Treml2, Trem-like transcript 2 protein, Mus musculus

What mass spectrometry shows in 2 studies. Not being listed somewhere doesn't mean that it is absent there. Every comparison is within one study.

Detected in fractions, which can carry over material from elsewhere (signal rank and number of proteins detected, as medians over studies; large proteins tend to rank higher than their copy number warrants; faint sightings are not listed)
• T-cell blasts, exosomes | rank 770 of 3100 (1 study)

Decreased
• CD3/CD28 activation for 24 h vs non-stimulated, empty vector, in primary CD4+ T cells from mice transduced with an empty vector: 1.9× (n=4)
• CD3/CD28 activation for 48 h vs non-stimulated, empty vector, in primary CD4+ T cells from mice transduced with an empty vector: 1.8× (n=4)

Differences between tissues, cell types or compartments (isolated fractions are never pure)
• TIS vs parental cell lysate, in Mus musculus T-cell blasts: 8.8× higher (n=3)
• exosomes vs parental cell lysate, in Mus musculus T-cell blasts: 110× higher (n=3)